Title: Rattus norvegicus Rabac1 Prenylated Rab acceptor protein 1 [O35394]

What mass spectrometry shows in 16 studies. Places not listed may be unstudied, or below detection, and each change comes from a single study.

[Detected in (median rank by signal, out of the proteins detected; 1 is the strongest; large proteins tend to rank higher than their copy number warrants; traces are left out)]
INS-1E cells; no. 2100 of 10000 (1 study)
bone marrow mesenchymal stromal cells; no. 1900 of 7300 (1 study)
NR8383 cells; no. 2100 of 6000 (1 study)
oligodendrocyte precursor cells; no. 1600 of 3400 (1 study)
prostate; no. 2000 of 3900 (1 study)
PC12 cells; no. 2100 of 3600 (1 study)
submandibular gland; no. 2800 of 4700 (1 study)
cultured neuronal cells; no. 3300 of 6300 (1 study)
neurointermediate lobe of pituitary; no. 3500 of 7000 (1 study)
R28 cells; no. 2800 of 4200 (1 study)
INS-1 cells; no. 3400 of 5000 (1 study)
hippocampus; no. 4500 of 8000 (3 studies, 2700 to 4700)
primitive heart tube; no. 4700 of 7100 (1 study)

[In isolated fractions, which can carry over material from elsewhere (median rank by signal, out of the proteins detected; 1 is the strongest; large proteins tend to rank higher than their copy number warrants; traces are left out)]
INS-1E cells, membranes; no. 1800 of 9300 (1 study)

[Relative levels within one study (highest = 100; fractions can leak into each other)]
fractions of INS-1E cells: membranes 100, whole 84, cytoplasm 57, nucleus 18

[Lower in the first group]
membrane-enriched fraction of rat L6 myoblast cell line differentiated into myotubes; 7-day myotubes vs undifferentiated myoblasts: 1.3x (n=3)

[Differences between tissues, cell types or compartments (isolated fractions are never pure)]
Rattus norvegicus INS-1E cells; cytoplasm vs total lysate: 2x lower (n=3)
Rattus norvegicus INS-1E cells; nucleus vs total lysate: 4.9x lower (n=3)